# NCU06086 (Regulatory protein suaprga1) in Neurospora crassa

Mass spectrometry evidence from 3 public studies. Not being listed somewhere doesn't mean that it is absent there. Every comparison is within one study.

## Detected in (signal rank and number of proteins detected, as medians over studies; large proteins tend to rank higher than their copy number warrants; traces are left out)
• cultured cells: #1000 of 3200 (2 studies, 950 to 1100)
• conidia: #1300 of 3600 (1 study)
• mycelium: #2500 of 3600 (1 study)